**Arabidopsis thaliana AGAL2 – Alpha-galactosidase 2**

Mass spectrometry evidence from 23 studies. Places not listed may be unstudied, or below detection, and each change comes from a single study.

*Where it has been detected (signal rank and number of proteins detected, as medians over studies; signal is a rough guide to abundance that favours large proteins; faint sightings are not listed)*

• leaf epidermis (Arabidopsis thaliana with Fusarium graminearum): #850 of 3600 (1 study)
• leaf epidermis: #880 of 3700 (1 study)
• seedling: #2900 of 5800 (7 studies, 1400 to 4100)
• shoot: #3100 of 6000 (3 studies, 2000 to 3500)
• whole plant: #3400 of 5600 (4 studies, 2500 to 4500)

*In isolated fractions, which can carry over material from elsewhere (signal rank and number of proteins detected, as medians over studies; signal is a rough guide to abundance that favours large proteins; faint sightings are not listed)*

• leaf apoplast, apoplastic fluid: #100 of 1400 (2 studies, 88 to 120)
• leaf apoplast, apoplastic fluid (Arabidopsis thaliana with Albugo laibachii): #150 of 2000 (1 study)
• leaf, apoplastic fluid: #140 of 1300 (1 study)
• leaf apoplast, apoplastic fluid (Arabidopsis thaliana with Albugo candida): #210 of 2000 (1 study)
• leaf, soluble fraction: #230 of 790 (1 study)
• leaf, cell wall: #490 of 2300 (1 study)

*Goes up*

• pNHP1 line vs wild type, in leaves of 28-day-old Arabidopsis thaliana plants: 1.6x (n=3)
• pNHP2 line vs wild type, in leaves of 28-day-old Arabidopsis thaliana plants: 1.9x (n=3)
• imbibed (48 h) vs after-ripened seeds, monosomal fraction, in seeds of Arabidopsis thaliana accession Col-0: 12x (n=3)

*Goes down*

• ciaf1-1 mutant vs wild type Col-0, in leaves of mature rosette of Arabidopsis thaliana: 1.6x (n=2)
• Cvi-0 vs Col-0, imbibed seeds, polysomal fraction, in seeds of Arabidopsis thaliana accession Cvi-0 vs seeds of Arabidopsis thaliana accession Col-0: 2.9x (n=3)
• 24 h white light vs 0 h (etiolated), in whole seedlings of Arabidopsis thaliana Col-0 grown 3 days in the dark: 1.5x (n=3)
• 72 h white light vs 0 h (etiolated), in whole seedlings of Arabidopsis thaliana Col-0 grown 3 days in the dark: 2.5x (n=3)
• 96 h white light vs 0 h (etiolated), in whole seedlings of Arabidopsis thaliana Col-0 grown 3 days in the dark: 1.9x (n=3)
• carbon starvation vs control with carbon, in Arabidopsis thaliana Col-0 plants: 1.5x (n=4)
• nitrogen starvation vs control with nitrogen, in atg5 knockout, in Arabidopsis thaliana plants: 4.1x (n=4)
• nitrogen starvation vs control with nitrogen, in atg7 knockout, in Arabidopsis thaliana plants: 1.9x (n=4)
• carbon starvation vs control with carbon, in atg8 nine-gene mutant, in Arabidopsis thaliana plants: 1.8x (n=4)
• nitrogen starvation vs control with nitrogen, in atg8 nine-gene mutant, in Arabidopsis thaliana plants: 3.8x (n=4)

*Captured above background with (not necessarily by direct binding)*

• AtGRP7 RNA bait pull-down vs empty beads, in AtGRP7 RNA-bait pull-downs from nuclear protein extract of Arabidopsis thaliana seedlings vs empty-bead pull-downs from nuclear protein extract of Arabidopsis thaliana seedlings: 3.5x (n=4)